# Toxoplasma gondii Heat shock protein (TGGT1_251780)

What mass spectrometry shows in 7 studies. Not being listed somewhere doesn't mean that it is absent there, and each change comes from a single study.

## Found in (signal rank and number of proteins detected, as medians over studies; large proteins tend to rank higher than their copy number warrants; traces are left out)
tachyzoites; rank 38 of 4400 (3 studies, 31 to 98)
cultured cells; rank 67 of 2600 (1 study)

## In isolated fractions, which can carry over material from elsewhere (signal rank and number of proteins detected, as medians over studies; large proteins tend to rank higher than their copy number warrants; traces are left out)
tachyzoites, vesicle-depleted supernatant; rank 140 of 510 (1 study)
tachyzoites, secreted proteins; rank 180 of 610 (1 study)

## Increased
Toxoplasma gondii infection vs uninfected, in cultured human cells: quantified only in infected (n=6)
1% oxygen vs 21% oxygen, in parasites with RNA-binding-deficient TgPRO mutant, in Toxoplasma gondii tachyzoites (RH dKU80 background) complemented with TgPRO, grown in human fibroblasts and isolated: 1.3x (n=3)